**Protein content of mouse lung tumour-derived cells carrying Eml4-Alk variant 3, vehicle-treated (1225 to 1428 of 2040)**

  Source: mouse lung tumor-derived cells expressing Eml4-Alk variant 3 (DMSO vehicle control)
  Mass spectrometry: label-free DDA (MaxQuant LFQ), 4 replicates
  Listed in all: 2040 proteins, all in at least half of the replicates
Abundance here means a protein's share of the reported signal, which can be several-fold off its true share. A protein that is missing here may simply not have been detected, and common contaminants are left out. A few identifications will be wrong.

| Gene name | Accession | Description | Abundance (ppm) |
| --- | --- | --- | --- |
| Maoa | Q64133 | Amine oxidase [flavin-containing] A | 50 |
| Rab10 | P61027 | Ras-related protein Rab-10 | 49 |
| Psme3 | P61290 | Proteasome activator complex subunit 3 | 49 |
| Clptm1 | Q8VBZ3 | Putative lipid scramblase CLPTM1 | 49 |
| Tbl1x | Q9QXE7 | F-box-like/WD repeat-containing protein TBL1X | 49 |
| Scrib | Q80U72 | Protein scribble homolog | 49 |
| Ctsa | P16675 | Lysosomal protective protein | 49 |
| Src | P05480 | Proto-oncogene tyrosine-protein kinase Src | 49 |
| Hnrnph2 | P70333 | Heterogeneous nuclear ribonucleoprotein H2 | 49 |
| Rbm15 | Q0VBL3 | RNA-binding protein 15 | 49 |
| Usp7 | Q6A4J8 | Ubiquitin carboxyl-terminal hydrolase 7 | 49 |
| Utp15 | Q8C7V3 | U3 small nucleolar RNA-associated protein 15 homolog | 49 |
| Pds5a | Q6A026 | Sister chromatid cohesion protein PDS5 homolog A | 48 |
| Slc7a5 | Q9Z127 | Large neutral amino acids transporter small subunit 1 | 48 |
| Atl3 | Q91YH5 | Atlastin-3 | 48 |
| Clta | O08585 | Clathrin light chain A | 48 |
| Acad9 | Q8JZN5 | Complex I assembly factor ACAD9, mitochondrial | 48 |
| Ube2m | P61082 | NEDD8-conjugating enzyme Ubc12 | 48 |
| Slc25a10 | Q9QZD8 | Mitochondrial dicarboxylate carrier | 48 |
| Rab1b | Q9D1G1 | Ras-related protein Rab-1B | 48 |
| Srp72 | F8VQC1 | Signal recognition particle subunit SRP72 | 48 |
| Rfc4 | Q99J62 | Replication factor C subunit 4 | 48 |
| Esf1 | Q3V1V3 | ESF1 homolog | 48 |
| Sema3c | Q62181 | Semaphorin-3C | 48 |
| Alad | P10518 | Delta-aminolevulinic acid dehydratase | 47 |
| Cdkn2a | Q64364 | Tumor suppressor ARF | 47 |
| Uba6 | Q8C7R4 | Ubiquitin-like modifier-activating enzyme 6 | 47 |
| Rad50 | P70388 | DNA repair protein RAD50 | 47 |
| Plcb3 | P51432 | 1-phosphatidylinositol 4,5-bisphosphate phosphodiesterase beta-3 | 47 |
| Bpnt1 | Q9Z0S1 | 3'(2'),5'-bisphosphate nucleotidase 1 | 47 |
| Ddx20 | Q9JJY4 | Probable ATP-dependent RNA helicase DDX20 | 47 |
| Scfd1 | Q8BRF7 | Sec1 family domain-containing protein 1 | 47 |
| Lman2 | Q9DBH5 | Vesicular integral-membrane protein VIP36 | 47 |
| Pcnp | Q6P8I4 | PEST proteolytic signal-containing nuclear protein | 47 |
| Pgm2 | Q7TSV4 | Phosphopentomutase | 46 |
| Nxf1 | Q99JX7 | Nuclear RNA export factor 1 | 46 |
| Zpr1 | Q62384 | Zinc finger protein ZPR1 | 46 |
| Acbd6 | Q9D061 | Acyl-CoA-binding domain-containing protein 6 | 46 |
| Akap8 | Q9DBR0 | A-kinase anchor protein 8 | 46 |
| Hnrnpul1 | Q8VDM6 | Heterogeneous nuclear ribonucleoprotein U-like protein 1 | 46 |
| Tecr | Q9CY27 | Very-long-chain enoyl-CoA reductase | 46 |
| Tfap4 | Q9JIZ5 | Activator protein 4 | 46 |
| Lyar | Q08288 | Cell growth-regulating nucleolar protein | 46 |
| Atrx | Q61687 | Transcriptional regulator ATRX | 46 |
| Ctbp1 | O88712 | C-terminal-binding protein 1 | 45 |
| Pspc1 | Q8R326 | Paraspeckle component 1 | 45 |
| Ube2z | Q3UE37 | Ubiquitin-conjugating enzyme E2 Z | 45 |
| Vps4b | P46467 | Vacuolar protein sorting-associated protein 4B | 45 |
| Dnajc8 | Q6NZB0 | DnaJ homolog subfamily C member 8 | 45 |
| Kif4 | P33174 | Chromosome-associated kinesin KIF4 | 45 |
| Afg3l2 | Q8JZQ2 | Mitochondrial inner membrane m-AAA protease component AFG3L2 | 45 |
| Mfge8 | P21956 | Lactadherin | 45 |
| Sri | Q6P069 | Sorcin | 45 |
| Rheb | Q921J2 | GTP-binding protein Rheb | 45 |
| Q9D937 | Q9D937 | Uncharacterized protein C11orf98 homolog | 45 |
| Ndufs2 | Q91WD5 | NADH dehydrogenase [ubiquinone] iron-sulfur protein 2, mitochondrial | 44 |
| Luc7l | Q9CYI4 | Putative RNA-binding protein Luc7-like 1 | 44 |
| Grb2 | Q60631 | Growth factor receptor-bound protein 2 | 44 |
| Utp6 | Q8VCY6 | U3 small nucleolar RNA-associated protein 6 homolog | 44 |
| Erh | P84089 | Enhancer of rudimentary homolog | 44 |
| Xpo5 | Q924C1 | Exportin-5 | 44 |
| Ppp5c | Q60676 | Serine/threonine-protein phosphatase 5 | 44 |
| Itpa | Q9D892 | Inosine triphosphate pyrophosphatase | 44 |
| Gpd1l | Q3ULJ0 | Glycerol-3-phosphate dehydrogenase 1-like protein | 44 |
| Psmg1 | Q9JK23 | Proteasome assembly chaperone 1 | 44 |
| Lamc1 | P02468 | Laminin subunit gamma-1 | 44 |
| Msh2 | P43247 | DNA mismatch repair protein Msh2 | 44 |
| Map2k3 | O09110 | Dual specificity mitogen-activated protein kinase kinase 3 | 44 |
| Aimp2 | Q8R010 | Aminoacyl tRNA synthase complex-interacting multifunctional protein 2 | 43 |
| Kpna3 | O35344 | Importin subunit alpha-4 | 43 |
| Arfgap2 | Q99K28 | ADP-ribosylation factor GTPase-activating protein 2 | 43 |
| Rab35 | Q6PHN9 | Ras-related protein Rab-35 | 43 |
| Ppil1 | Q9D0W5 | Peptidyl-prolyl cis-trans isomerase-like 1 | 43 |
| Gps1 | Q99LD4 | COP9 signalosome complex subunit 1 | 43 |
| Nol6 | Q8R5K4 | Nucleolar protein 6 | 43 |
| Ube2l3 | P68037 | Ubiquitin-conjugating enzyme E2 L3 | 43 |
| Nup153 | E9Q3G8 | Nuclear pore complex protein Nup153 | 43 |
| Nup107 | Q8BH74 | Nuclear pore complex protein Nup107 | 43 |
| Msto1 | Q2YDW2 | Protein misato homolog 1 | 43 |
| Znf326 | O88291 | DBIRD complex subunit ZNF326 | 43 |
| Cav1 | P49817 | Caveolin-1 | 43 |
| Sec23a | Q01405 | Protein transport protein Sec23A | 42 |
| Gnai3 | Q9DC51 | Guanine nucleotide-binding protein G(i) subunit alpha-3 | 42 |
| Ppig | A2AR02 | Peptidyl-prolyl cis-trans isomerase G | 42 |
| Farp1 | F8VPU2 | FERM, ARHGEF and pleckstrin domain-containing protein 1 | 42 |
| Ctdp1 | Q7TSG2 | RNA polymerase II subunit A C-terminal domain phosphatase | 42 |
| Arhgef1 | Q61210 | Rho guanine nucleotide exchange factor 1 | 42 |
| Cryz | P47199 | Quinone oxidoreductase | 42 |
| Dhx30 | Q99PU8 | ATP-dependent RNA helicase DHX30 | 42 |
| Dpm1 | O70152 | Dolichol-phosphate mannosyltransferase subunit 1 | 42 |
| Lama5 | Q61001 | Laminin subunit alpha-5 | 41 |
| Alg5 | Q9DB25 | Dolichyl-phosphate beta-glucosyltransferase | 41 |
| Gfm1 | Q8K0D5 | Elongation factor G, mitochondrial | 41 |
| Nnt | Q61941 | NAD(P) transhydrogenase, mitochondrial | 41 |
| Abi1 | Q8CBW3 | Abl interactor 1 | 41 |
| Cxadr | P97792 | Coxsackievirus and adenovirus receptor homolog | 41 |
| Cstf1 | Q99LC2 | Cleavage stimulation factor subunit 1 | 41 |
| Ncln | Q8VCM8 | BOS complex subunit NCLN | 41 |
| Tor1aip1 | Q921T2 | Torsin-1A-interacting protein 1 | 41 |
| Noc2l | Q9WV70 | Nucleolar complex protein 2 homolog | 41 |
| Cul3 | Q9JLV5 | Cullin-3 | 40 |
| Soat1 | Q61263 | Sterol O-acyltransferase 1 | 40 |
| Kif2a | P28740 | Kinesin-like protein KIF2A | 40 |
| Ddx56 | Q9D0R4 | Probable ATP-dependent RNA helicase DDX56 | 40 |
| Tbc1d15 | Q9CXF4 | TBC1 domain family member 15 | 40 |
| Nol4l | Q6DIB4 | Nucleolar protein 4-like | 40 |
| Stat3 | P42227 | Signal transducer and activator of transcription 3 | 40 |
| Pno1 | Q9CPS7 | RNA-binding protein PNO1 | 40 |
| Nradd | Q8CJ26 | Death domain-containing membrane protein NRADD | 40 |
| Otud4 | B2RRE7 | OTU domain-containing protein 4 | 40 |
| Cope | O89079 | Coatomer subunit epsilon | 40 |
| Grpel1 | Q99LP6 | GrpE protein homolog 1, mitochondrial | 40 |
| Usp10 | P52479 | Ubiquitin carboxyl-terminal hydrolase 10 | 40 |
| Csnk1a1 | Q8BK63 | Casein kinase I isoform alpha | 40 |
| Supt6h | Q62383 | Transcription elongation factor SPT6 | 40 |
| Ncbp1 | Q3UYV9 | Nuclear cap-binding protein subunit 1 | 40 |
| Arfip1 | G5E8V9 | Arfaptin-1 | 40 |
| Prpf38b | Q80SY5 | Pre-mRNA-splicing factor 38B | 40 |
| Pqbp1 | Q91VJ5 | Polyglutamine-binding protein 1 | 39 |
| Nt5c | Q9JM14 | 5'(3')-deoxyribonucleotidase, cytosolic type | 39 |
| Pafah1b2 | Q61206 | Platelet-activating factor acetylhydrolase IB subunit alpha2 | 39 |
| Arpc3 | Q9JM76 | Actin-related protein 2/3 complex subunit 3 | 39 |
| Nudcd3 | Q8R1N4 | NudC domain-containing protein 3 | 39 |
| Poldip3 | Q8BG81 | Polymerase delta-interacting protein 3 | 39 |
| Hgs | Q99LI8 | Hepatocyte growth factor-regulated tyrosine kinase substrate | 39 |
| Mpp1 | P70290 | 55 kDa erythrocyte membrane protein | 39 |
| Hmox2 | O70252 | Heme oxygenase 2 | 39 |
| Ralb | Q9JIW9 | Ras-related protein Ral-B | 39 |
| Uba5 | Q8VE47 | Ubiquitin-like modifier-activating enzyme 5 | 39 |
| Gnl1 | P36916 | Guanine nucleotide-binding protein-like 1 | 39 |
| Fam50a/Fam50b | Q9WV03 | Protein FAM50A | 39 |
| Plin2 | P43883 | Perilipin-2 | 39 |
| Cyb5b | Q9CQX2 | Cytochrome b5 type B | 39 |
| Pmm2 | Q9Z2M7 | Phosphomannomutase 2 | 39 |
| Cnot1 | Q6ZQ08 | CCR4-NOT transcription complex subunit 1 | 39 |
| Raver1 | Q9CW46 | Ribonucleoprotein PTB-binding 1 | 38 |
| Slain2 | Q8CI08 | SLAIN motif-containing protein 2 | 38 |
| Sik3 | Q6P4S6 | Serine/threonine-protein kinase SIK3 | 38 |
| Cpsf1 | Q9EPU4 | Cleavage and polyadenylation specificity factor subunit 1 | 38 |
| Tsnax | Q9QZE7 | Translin-associated protein X | 38 |
| Tpx2 | A2APB8 | Targeting protein for Xklp2 | 38 |
| Wdr3 | Q8BHB4 | WD repeat-containing protein 3 | 38 |
| Exosc7 | Q9D0M0 | Exosome complex exonuclease RRP42 | 38 |
| Pxn | Q8VI36 | Paxillin | 38 |
| Pak1ip1 | Q9DCE5 | p21-activated protein kinase-interacting protein 1 | 38 |
| Smarce1 | O54941 | SWI/SNF-related matrix-associated actin-dependent regulator of chromatin subfamily E member 1 | 38 |
| Cgnl1 | Q6AW69 | Cingulin-like protein 1 | 38 |
| Adi1 | Q99JT9 | Acireductone dioxygenase | 37 |
| Sh3bgrl | Q9JJU8 | Adapter Sh3bgrl | 37 |
| Abhd12 | Q99LR1 | Lysophosphatidylserine lipase ABHD12 | 37 |
| Clpx | Q9JHS4 | ATP-dependent clpX-like chaperone, mitochondrial | 37 |
| Rps27l | Q6ZWY3 | Small ribosomal subunit protein eS27-like | 37 |
| Arl8b | Q9CQW2 | ADP-ribosylation factor-like protein 8B | 37 |
| Iars2 | Q8BIJ6 | Isoleucine--tRNA ligase, mitochondrial | 37 |
| Nup43 | P59235 | Nucleoporin Nup43 | 37 |
| Seh1l | Q8R2U0 | Nucleoporin SEH1 | 37 |
| Thoc1 | Q8R3N6 | THO complex subunit 1 | 37 |
| Eci1 | P42125 | Enoyl-CoA delta isomerase 1, mitochondrial | 37 |
| Rab8a | P55258 | Ras-related protein Rab-8A | 37 |
| Ccar2 | Q8VDP4 | Cell cycle and apoptosis regulator protein 2 | 37 |
| Map2k1 | P31938 | Dual specificity mitogen-activated protein kinase kinase 1 | 37 |
| Marcksl1 | P28667 | MARCKS-related protein | 37 |
| Inf2 | Q0GNC1 | Inverted formin-2 | 37 |
| Cdk6 | Q64261 | Cyclin-dependent kinase 6 | 37 |
| Ncapg | E9PWG6 | Non-SMC condensin I complex, subunit G | 37 |
| Rnmt | Q9D0L8 | mRNA cap guanine-N(7) methyltransferase | 37 |
| Lrrc40 | Q9CRC8 | Leucine-rich repeat-containing protein 40 | 37 |
| Aip | O08915 | AH receptor-interacting protein | 37 |
| Vps26b | Q8C0E2 | Vacuolar protein sorting-associated protein 26B | 37 |
| Gfus | P23591 | GDP-L-fucose synthase | 37 |
| Gapvd1 | Q6PAR5 | GTPase-activating protein and VPS9 domain-containing protein 1 | 36 |
| Rad21 | Q61550 | Double-strand-break repair protein rad21 homolog | 36 |
| Mphosph10 | Q810V0 | U3 small nucleolar ribonucleoprotein protein MPP10 | 36 |
| Nup35 | Q8R4R6 | Nucleoporin NUP35 | 36 |
| Dcaf13 | Q6PAC3 | DDB1- and CUL4-associated factor 13 | 36 |
| Nob1 | Q8BW10 | RNA-binding protein NOB1 | 36 |
| Sap18 | O55128 | Histone deacetylase complex subunit SAP18 | 36 |
| Utp4 | Q8R2N2 | U3 small nucleolar RNA-associated protein 4 homolog | 36 |
| Pin1 | Q9QUR7 | Peptidyl-prolyl cis-trans isomerase NIMA-interacting 1 | 36 |
| Sgpl1 | Q8R0X7 | Sphingosine-1-phosphate lyase 1 | 36 |
| Xrcc6 | P23475 | X-ray repair cross-complementing protein 6 | 36 |
| Pnpt1 | Q8K1R3 | Polyribonucleotide nucleotidyltransferase 1, mitochondrial | 36 |
| Ufd1 | P70362 | Ubiquitin recognition factor in ER-associated degradation protein 1 | 36 |
| Zc3h11a | Q6NZF1 | Zinc finger CCCH domain-containing protein 11A | 36 |
| Bccip | Q9CWI3 | BRCA2 and CDKN1A-interacting protein | 36 |
| Ap1m1 | P35585 | AP-1 complex subunit mu-1 | 35 |
| Mri1 | Q9CQT1 | Methylthioribose-1-phosphate isomerase | 35 |
| Casp8 | O89110 | Caspase-8 | 35 |
| Bcl2l1 | Q64373 | Bcl-2-like protein 1 | 35 |
| Sec24c | A0A286YDI8 | SEC24 homolog C, COPII coat complex component | 35 |
| Phldb2 | Q8K1N2 | Pleckstrin homology-like domain family B member 2 | 35 |
| Hmga2 | P52927 | High mobility group protein HMGI-C | 35 |
| Fkbp10 | Q61576 | Peptidyl-prolyl cis-trans isomerase FKBP10 | 35 |
| Pmpcb | Q9CXT8 | Mitochondrial-processing peptidase subunit beta | 35 |
| Nrdc | Q8BHG1 | Nardilysin | 35 |
| Nle1 | Q8VEJ4 | Notchless protein homolog 1 | 35 |
| Pus1 | Q9WU56 | Pseudouridylate synthase 1 homolog | 35 |
| Sfxn1 | Q99JR1 | Sideroflexin-1 | 35 |
| Ppfibp1 | Q8C8U0 | Liprin-beta-1 | 35 |
| Ugt1a6 | Q64435 | UDP-glucuronosyltransferase 1A6 | 35 |
| Edf1 | Q9JMG1 | Endothelial differentiation-related factor 1 | 35 |
| Hadh | Q61425 | Hydroxyacyl-coenzyme A dehydrogenase, mitochondrial | 35 |
| Map1b | P14873 | Microtubule-associated protein 1B | 35 |
| Arl3 | Q9WUL7 | ADP-ribosylation factor-like protein 3 | 34 |